== Staphylococcus aureus Low molecular weight protein-tyrosine-phosphatase PtpA (ptpA) ==

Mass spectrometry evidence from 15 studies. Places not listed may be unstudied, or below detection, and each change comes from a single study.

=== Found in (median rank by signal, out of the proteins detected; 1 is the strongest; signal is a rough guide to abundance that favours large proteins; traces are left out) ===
- cultured cells | rank 610 of 1400 (15 studies, middle half 510 to 890)

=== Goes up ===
- Staphylococcus aureus USA300 LAC wild-type cells grown in TSB | 500 µM 2,2-dipyridyl (6 h) vs untreated | 1.6-fold (n=3)

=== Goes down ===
- ciprofloxacin-resistant Staphylococcus aureus (strain NCTC 8325 background) | A549 cell infection environment vs TSB medium | 1.6-fold (n=3)
- Staphylococcus aureus USA300 Lac (JE2) cells | 6 µM L15 (5 h) vs DMSO | 1.9-fold (n=4)
- Staphylococcus aureus JE2 (MRSA) cultures grown on agar | growth in milk vs growth on BHI | 10-fold (n=5)
- Staphylococcus aureus JE2 (MRSA) cultures grown on agar | growth in milk vs growth on bovine serum | 8.4-fold (n=5)